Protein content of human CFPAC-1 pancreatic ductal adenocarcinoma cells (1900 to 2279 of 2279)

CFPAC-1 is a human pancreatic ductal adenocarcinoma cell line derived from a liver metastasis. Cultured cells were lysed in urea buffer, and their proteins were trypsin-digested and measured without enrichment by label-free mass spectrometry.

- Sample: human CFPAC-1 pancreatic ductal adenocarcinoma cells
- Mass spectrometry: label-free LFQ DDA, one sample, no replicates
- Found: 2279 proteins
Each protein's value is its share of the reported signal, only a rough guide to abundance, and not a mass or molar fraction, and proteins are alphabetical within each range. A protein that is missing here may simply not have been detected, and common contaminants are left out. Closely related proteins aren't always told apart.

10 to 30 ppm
Gene,Protein
AARS2,"Alanine--tRNA ligase, mitochondrial"
ABCF3,ATP-binding cassette sub-family F member 3
ABHD12,Lysophosphatidylserine lipase ABHD12
ABHD16A,Phosphatidylserine lipase ABHD16A
ABLIM1,Actin-binding LIM protein 1
ABRAXAS2,BRISC complex subunit Abraxas 2
ACADM,"Medium-chain specific acyl-CoA dehydrogenase, mitochondrial"
ADNP,Activity-dependent neuroprotector homeobox protein
AFDN,Afadin
AGK,"Acylglycerol kinase, mitochondrial"
AKAP12,A-kinase anchor protein 12
ALDH3B1,Aldehyde dehydrogenase family 3 member B1
ALOX5,Polyunsaturated fatty acid 5-lipoxygenase
AP3M1,AP-3 complex subunit mu-1
ARFGAP3,ADP-ribosylation factor GTPase-activating protein 3
ARFGEF2,Brefeldin A-inhibited guanine nucleotide-exchange protein 2
ARHGAP12,Rho GTPase-activating protein 12
ARHGAP18,Rho GTPase-activating protein 18
ARHGAP26,Rho GTPase-activating protein 26
ARMC10,Armadillo repeat-containing protein 10
ARPC5L,Actin-related protein 2/3 complex subunit 5-like protein
ATG3,Ubiquitin-like-conjugating enzyme ATG3
ATP6V1F,V-type proton ATPase subunit F
BABAM1,BRISC and BRCA1-A complex member 1
BABAM2,BRISC and BRCA1-A complex member 2
BACH1,Transcription regulator protein BACH1
BAG3,BAG family molecular chaperone regulator 3
BAX,Apoptosis regulator BAX
BDH2,Dehydrogenase/reductase SDR family member 6
BOP1,Ribosome biogenesis protein BOP1
BPGM,Bisphosphoglycerate mutase
BRCC3,Lys-63-specific deubiquitinase BRCC36
BUD31,Protein BUD31 homolog
C12orf57,Protein C10
CALB2,Calretinin
CARS1,"Cysteine--tRNA ligase, cytoplasmic"
CASP3,Caspase-3
CASP8,Caspase-8
CBFB,Core-binding factor subunit beta
CD40,Tumor necrosis factor receptor superfamily member 5
CDKAL1,Threonylcarbamoyladenosine tRNA methylthiotransferase
CEACAM7,Cell adhesion molecule CEACAM7
CEBPZ,CCAAT/enhancer-binding protein zeta
CHID1,Chitinase domain-containing protein 1
CIAO2B,Cytosolic iron-sulfur assembly component 2B
CIRBP,Cold-inducible RNA-binding protein
CLPTM1,Putative lipid scramblase CLPTM1
COPS7A,COP9 signalosome complex subunit 7a
CORO1A,Coronin-1A
CPSF3,Cleavage and polyadenylation specificity factor subunit 3
CPVL,Probable serine carboxypeptidase CPVL
CRYBG1,Beta/gamma crystallin domain-containing protein 1
CUL1,Cullin-1
CYP2S1,Cytochrome P450 2S1
CYP51A1,Lanosterol 14-alpha demethylase
DBT,"Lipoamide acyltransferase component of branched-chain alpha-keto acid dehydrogenase complex, mitochondrial"
DCTN4,Dynactin subunit 4
DCTPP1,dCTP pyrophosphatase 1
DCXR,L-xylulose reductase
DDX50,ATP-dependent RNA helicase DDX50
DERA,Deoxyribose-phosphate aldolase
DIP2B,Disco-interacting protein 2 homolog B
DLG3,Disks large homolog 3
DSC2,Desmocollin-2
DUOXA2/DUOXA1,Dual oxidase maturation factor 2
ECPAS,Proteasome adapter and scaffold protein ECM29
EHBP1L1,EH domain-binding protein 1-like protein 1
EHD2,EH domain-containing protein 2
EIF2B4,Translation initiation factor eIF2B subunit delta
EIF2B5,Translation initiation factor eIF2B subunit epsilon
ELP1,Elongator complex protein 1
ENOX2/ENOX1,Ecto-NOX disulfide-thiol exchanger 2
EPHB2,Ephrin type-B receptor 2
EPPK1,Epiplakin
EPS15,Epidermal growth factor receptor substrate 15
EPS15L1,Epidermal growth factor receptor substrate 15-like 1
ERBIN,Erbin
EXOC5,Exocyst complex component 5
EXOC7,Exocyst complex component 7
EXOSC1,Exosome complex component CSL4
EXOSC7,Exosome complex component RRP42
FADS2,Acyl-CoA 6-desaturase
FAHD1,"Oxaloacetate tautomerase FAHD1, mitochondrial"
FAM136A,Protein FAM136A
FIP1L1,Pre-mRNA 3'-end-processing factor FIP1
FN1,Fibronectin
FUCA2,Plasma alpha-L-fucosidase
GCA,Grancalcin
GMPPA,Mannose-1-phosphate guanylyltransferase regulatory subunit alpha
GOLGA5,Golgin subfamily A member 5
GOLM2,Protein GOLM2
GOLPH3L,Golgi phosphoprotein 3-like
GPX1,Glutathione peroxidase 1
GSDMD,Gasdermin-D
GSDME,Gasdermin-E
GTF2F2,General transcription factor IIF subunit 2
GTPBP1,GTP-binding protein 1
GTPBP4,GTP-binding protein 4
GYG1,Glycogenin-1
HEATR1,HEAT repeat-containing protein 1
HMGCL,"Hydroxymethylglutaryl-CoA lyase, mitochondrial"
HRAS,GTPase HRas
HSPA14,Heat shock 70 kDa protein 14
HSPBP1,Hsp70-binding protein 1
HTATSF1,17S U2 SnRNP complex component HTATSF1
IFIT3,Interferon-induced protein with tetratricopeptide repeats 3
IFIT5,Interferon-induced protein with tetratricopeptide repeats 5
IGF2R,Cation-independent mannose-6-phosphate receptor
ILK,Scaffold protein ILK
ILKAP,Integrin-linked kinase-associated serine/threonine phosphatase 2C
ISG20,Interferon-stimulated gene 20 kDa protein
IST1,IST1 homolog
ISYNA1,Inositol-3-phosphate synthase 1
ITGA1,Integrin alpha-1
ITPK1,Inositol-tetrakisphosphate 1-kinase
KDM3B,Lysine-specific demethylase 3B
KIF2A,Kinesin-like protein KIF2A
KIF3A,Kinesin-like protein KIF3A
KIFBP,KIF-binding protein
KLC4,Kinesin light chain 4
KPNA2,Importin subunit alpha-1
KPNA3,Importin subunit alpha-4
L2HGDH,"L-2-hydroxyglutarate dehydrogenase, mitochondrial"
LEMD2,LEM domain-containing protein 2
LIMCH1,LIM and calponin homology domains-containing protein 1
LPCAT4,Lysophospholipid acyltransferase LPCAT4
LRRC1,Leucine-rich repeat-containing protein 1
LSM14B,Protein LSM14 homolog B
LSR,Lipolysis-stimulated lipoprotein receptor
MAFF,Transcription factor MafF
MAGED2,Melanoma-associated antigen D2
MAN2A1,Alpha-mannosidase 2
MAP1S,Microtubule-associated protein 1S
MAP2K3,Dual specificity mitogen-activated protein kinase kinase 3
MAP4K4,Mitogen-activated protein kinase kinase kinase kinase 4
MED15,Mediator of RNA polymerase II transcription subunit 15
MEMO1,Protein MEMO1
MFAP1,Microfibrillar-associated protein 1
MGLL,Monoglyceride lipase
MIA2,Melanoma inhibitory activity protein 2
MIEN1,Migration and invasion enhancer 1
MMP14,Matrix metalloproteinase-14
MMUT,"Methylmalonyl-CoA mutase, mitochondrial"
MPDU1,Mannose-P-dolichol utilization defect 1 protein
MPHOSPH10,U3 small nucleolar ribonucleoprotein protein MPP10
MRPL11,Large ribosomal subunit protein uL11m
MRPL15,Large ribosomal subunit protein uL15m
MRPL17,Large ribosomal subunit protein bL17m
MRPL19,Large ribosomal subunit protein bL19m
MRPL3,Large ribosomal subunit protein uL3m
MRPL45,Large ribosomal subunit protein mL45
MRPS25,Small ribosomal subunit protein mS25
MRPS27,Small ribosomal subunit protein mS27
MRPS34,Small ribosomal subunit protein mS34
MSH2,DNA mismatch repair protein Msh2
MSMO1,Methylsterol monooxygenase 1
MTAP,S-methyl-5'-thioadenosine phosphorylase
MTPAP,"Poly(A) RNA polymerase, mitochondrial"
MTX1,Metaxin-1
MVK,Mevalonate kinase
MYO6,Unconventional myosin-VI
NAE1,NEDD8-activating enzyme E1 regulatory subunit
NAT10,RNA cytidine acetyltransferase
NCAPD2,Condensin complex subunit 1
NCSTN,Nicastrin
NDUFA10,"NADH dehydrogenase [ubiquinone] 1 alpha subcomplex subunit 10, mitochondrial"
NDUFA7,NADH dehydrogenase [ubiquinone] 1 alpha subcomplex subunit 7
NDUFA9,"NADH dehydrogenase [ubiquinone] 1 alpha subcomplex subunit 9, mitochondrial"
NEDD4,E3 ubiquitin-protein ligase NEDD4
NHSL3,NHS-like protein 3
NIBAN1,Protein Niban 1
NPLOC4,Nuclear protein localization protein 4 homolog
NRBP1,Nuclear receptor-binding protein
NT5DC1,5'-nucleotidase domain-containing protein 1
NTMT1,N-terminal Xaa-Pro-Lys N-methyltransferase 1
NUDT1,Oxidized purine nucleoside triphosphate hydrolase
NUP160,Nuclear pore complex protein Nup160
NUP214,Nuclear pore complex protein Nup214
NUP88,Nuclear pore complex protein Nup88
OCLN,Occludin
ODR4,Protein odr-4 homolog
OGA,Protein O-GlcNAcase
OSBPL9,Oxysterol-binding protein-related protein 9
OXSR1,Serine/threonine-protein kinase OSR1
P3H1,Prolyl 3-hydroxylase 1
PADI3,Protein-arginine deiminase type-3
PAK4,Serine/threonine-protein kinase PAK 4
PAPOLA,Poly(A) polymerase alpha
PARD3,Partitioning defective 3 homolog
PARP9,Protein mono-ADP-ribosyltransferase PARP9
PARVA,Alpha-parvin
PC,"Pyruvate carboxylase, mitochondrial"
PDCD11,Protein RRP5 homolog
PDCD4,Programmed cell death protein 4
PDS5A,Sister chromatid cohesion protein PDS5 homolog A
PEF1,Peflin
PFKM,"ATP-dependent 6-phosphofructokinase, muscle type"
PGM2L1,"Glucose 1,6-bisphosphate synthase"
PIGT,GPI-anchor transamidase component PIGT
PLAA,Phospholipase A-2-activating protein
PLAUR,Urokinase plasminogen activator surface receptor
PPFIA1,Liprin-alpha-1
PPIL3,Peptidyl-prolyl cis-trans isomerase-like 3
PPM1F,Protein phosphatase 1F
PPP1CC,Serine/threonine-protein phosphatase PP1-gamma catalytic subunit
PPP2R5E,Serine/threonine-protein phosphatase 2A 56 kDa regulatory subunit epsilon isoform
PPP3CA/PPP3CB,Protein phosphatase 3 catalytic subunit alpha
PPP3R1,Calcineurin subunit B type 1
PPP4R2,Serine/threonine-protein phosphatase 4 regulatory subunit 2
PROSER2,Proline and serine-rich protein 2
PRP4K,Serine/threonine-protein kinase PRP4 homolog
PRPSAP1,Phosphoribosyl pyrophosphate synthase-associated protein 1
PRRC2A,Protein PRRC2A
PSMG1,Proteasome assembly chaperone 1
PTGR1,Prostaglandin reductase 1
PTRHD1,Putative peptidyl-tRNA hydrolase PTRHD1
QNG1,Queuosine 5'-phosphate N-glycosylase/hydrolase
RAB27B,Ras-related protein Rab-27B
RAB34,Ras-related protein Rab-34
RAB5B,Ras-related protein Rab-5B
RAB8A,Ras-related protein Rab-8A
RABGGTA,Geranylgeranyl transferase type-2 subunit alpha
RAD21,Double-strand-break repair protein rad21 homolog
RAD50,DNA repair protein RAD50
RBM15,RNA-binding protein 15
RBMS2,"RNA-binding motif, single-stranded-interacting protein 2"
REEP3,Receptor expression-enhancing protein 3
RFC3,Replication factor C subunit 3
RFC4,Replication factor C subunit 4
RIPK2,Receptor-interacting serine/threonine-protein kinase 2
RNF2,E3 ubiquitin-protein ligase RING2
RNF214,RING finger protein 214
ROCK2,Rho-associated protein kinase 2
RPS4Y1,"Small ribosomal subunit protein eS4, Y isoform 1"
RPS6KA3,Ribosomal protein S6 kinase alpha-3
RRP1B,Ribosomal RNA processing protein 1 homolog B
RSU1,Ras suppressor protein 1
RTF2,Replication termination factor 2
RUFY1,RUN and FYVE domain-containing protein 1
SAMD9,Sterile alpha motif domain-containing protein 9
SAMHD1,Deoxynucleoside triphosphate triphosphohydrolase SAMHD1
SCYL1,N-terminal kinase-like protein
SEC24A,Protein transport protein Sec24A
SH3BGRL2,SH3 domain-binding glutamic acid-rich-like protein 2
SHC1,SHC-transforming protein 1
SKIC2,Superkiller complex protein 2
SKIC3,Superkiller complex protein 3
SLC25A13,"Electrogenic aspartate/glutamate antiporter SLC25A13, mitochondrial"
SLC25A4,ADP/ATP translocase 1
SLC67A1,Solute carrier family 67 member A1
SLMAP,Sarcolemmal membrane-associated protein
SNTB1,Beta-1-syntrophin
SNX3,Sorting nexin-3
SNX5,Sorting nexin-5
ST14,Suppressor of tumorigenicity 14 protein
STK10,Serine/threonine-protein kinase 10
STX12,Syntaxin-12
STX7,Syntaxin-7
STXBP3,Syntaxin-binding protein 3
SVIL,Supervillin
SYMPK,Symplekin
TBCD,Tubulin-specific chaperone D
TBCE,Tubulin-specific chaperone E
TCEAL3/TCEAL5/TCEAL6,Transcription elongation factor A protein-like 3
TIMM44,Mitochondrial import inner membrane translocase subunit TIM44
TINAGL1,Tubulointerstitial nephritis antigen-like
TJP3,Tight junction protein ZO-3
TK1,"Thymidine kinase, cytosolic"
TMX3,Protein disulfide-isomerase TMX3
TMX4,Thioredoxin-related transmembrane protein 4
TNFRSF6B,Tumor necrosis factor receptor superfamily member 6B
TOR1AIP2,Torsin-1A-interacting protein 2
TP53RK,EKC/KEOPS complex subunit TP53RK
TPPP3,Tubulin polymerization-promoting protein family member 3
TRAFD1,TRAF-type zinc finger domain-containing protein 1
TRIOBP,TRIO and F-actin-binding protein
TRIP10,Cdc42-interacting protein 4
TRIP13,Pachytene checkpoint protein 2 homolog
TRPV2,Transient receptor potential cation channel subfamily V member 2
TSG101,Tumor susceptibility gene 101 protein
TSPAN8,Tetraspanin-8
TTC9C,Tetratricopeptide repeat protein 9C
TUBB6,Tubulin beta-6 chain
TXN2,"Thioredoxin, mitochondrial"
UBE3A,Ubiquitin-protein ligase E3A
UBQLN2,Ubiquilin-2
UBR7,Putative E3 ubiquitin-protein ligase UBR7
UFD1,Ubiquitin recognition factor in ER-associated degradation protein 1
UFL1,E3 UFM1-protein ligase 1
UFSP2,Ufm1-specific protease 2
UPF2,Regulator of nonsense transcripts 2
USP15,Ubiquitin carboxyl-terminal hydrolase 15
USP39,Ubiquitin carboxyl-terminal hydrolase 39
UTP14A,U3 small nucleolar RNA-associated protein 14 homolog A
UTP18,U3 small nucleolar RNA-associated protein 18 homolog
VPS4A,Vacuolar protein sorting-associated protein 4A
WASHC5,WASH complex subunit 5
WDR75,WD repeat-containing protein 75
YTHDC1,YTH domain-containing protein 1
YTHDF1,YTH domain-containing family protein 1
ZC3H18,Zinc finger CCCH domain-containing protein 18
ZPR1,Zinc finger protein ZPR1

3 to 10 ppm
Gene name,Name
ABCC1,Multidrug resistance-associated protein 1
ACOX1,Peroxisomal acyl-coenzyme A oxidase 1
ADAM28,Disintegrin and metalloproteinase domain-containing protein 28
AKAP9,A-kinase anchor protein 9
ALG8,"Dolichyl pyrophosphate Glc1Man9GlcNAc2 alpha-1,3-glucosyltransferase"
ANXA13,Annexin A13
ARAP1,"Arf-GAP with Rho-GAP domain, ANK repeat and PH domain-containing protein 1"
ATP6V1H,V-type proton ATPase subunit H
ATP9A,Probable phospholipid-transporting ATPase IIA
BCL2L13,Bcl-2-like protein 13
BICC1,Protein bicaudal C homolog 1
BRK1,Protein BRICK1
CALD1,Caldesmon
CC2D1A,Coiled-coil and C2 domain-containing protein 1A
CLMN,Calmin
COL4A2,Collagen alpha-2(IV) chain
CSK,Tyrosine-protein kinase CSK
CWC22,Pre-mRNA-splicing factor CWC22 homolog
CYP20A1,Cytochrome P450 20A1
DHX29,ATP-dependent RNA helicase DHX29
DNASE2,Deoxyribonuclease-2-alpha
DST,Dystonin
EIF2D,Eukaryotic translation initiation factor 2D
EMC3,ER membrane protein complex subunit 3
FERMT1,Fermitin family homolog 1
GOSR2,Golgi SNAP receptor complex member 2
GPR107,Protein GPR107
GPX8,Probable glutathione peroxidase 8
GRK2/GRK3,Beta-adrenergic receptor kinase 1
GSPT2,Eukaryotic peptide chain release factor GTP-binding subunit ERF3B
HIP1R,Huntingtin-interacting protein 1-related protein
HS2ST1,Heparan sulfate 2-O-sulfotransferase 1
IRAK3,Interleukin-1 receptor-associated kinase 3
KMT2C,Histone-lysine N-methyltransferase 2C
KRT20,"Keratin, type I cytoskeletal 20"
MACC1,Metastasis-associated in colon cancer protein 1
MAP4K5,Mitogen-activated protein kinase kinase kinase kinase 5
MINPP1,Multiple inositol polyphosphate phosphatase 1
MRPS26,Small ribosomal subunit protein mS26
MUC16,Mucin-16
MYBBP1A,Myb-binding protein 1A
NAGA,Alpha-N-acetylgalactosaminidase
NFXL1,NF-X1-type zinc finger protein NFXL1
PARP14,Protein mono-ADP-ribosyltransferase PARP14
PDLIM4,PDZ and LIM domain protein 4
PDZD11,PDZ domain-containing protein 11
PDZD8,PDZ domain-containing protein 8
PIP4K2B,Phosphatidylinositol 5-phosphate 4-kinase type-2 beta
PLD3,5'-3' exonuclease PLD3
POGZ,Pogo transposable element with ZNF domain
POLD1,DNA polymerase delta catalytic subunit
PPP2R5A,Serine/threonine-protein phosphatase 2A 56 kDa regulatory subunit alpha isoform
PPP4R3A,Serine/threonine-protein phosphatase 4 regulatory subunit 3A
PRCC,Proline-rich protein PRCC
PRTFDC1,Phosphoribosyltransferase domain-containing protein 1
RAB32,Ras-related protein Rab-32
RAB43,Ras-related protein Rab-43
RBCK1,RanBP-type and C3HC4-type zinc finger-containing protein 1
SLC25A12,"Electrogenic aspartate/glutamate antiporter SLC25A12, mitochondrial"
SMG9,Nonsense-mediated mRNA decay factor SMG9
SMPDL3B,Acid sphingomyelinase-like phosphodiesterase 3b
STRIP1,Striatin-interacting protein 1
SUN2,SUN domain-containing protein 2
TBXAS1,Thromboxane-A synthase
TFPI,Tissue factor pathway inhibitor
TMC5,Transmembrane channel-like protein 5
TMCO4,Transmembrane and coiled-coil domain-containing protein 4
TMTC3,Protein O-mannosyl-transferase TMTC3
UBE2O,(E3-independent) E2 ubiquitin-conjugating enzyme
USP25,Ubiquitin carboxyl-terminal hydrolase 25
VWA5A,von Willebrand factor A domain-containing protein 5A
WASHC2C/WASHC2A,WASH complex subunit 2C
WDR26,WD repeat-containing protein 26

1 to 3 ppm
Gene,Description
ALG3,"Dol-P-Man:Man(5)GlcNAc(2)-PP-Dol alpha-1,3-mannosyltransferase"
HGD,"Homogentisate 1,2-dioxygenase"
PLCB2,"1-phosphatidylinositol 4,5-bisphosphate phosphodiesterase beta-2"
TFIP11,Tuftelin-interacting protein 11

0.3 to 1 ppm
Gene,Protein
SLC27A1,Long-chain fatty acid transport protein 1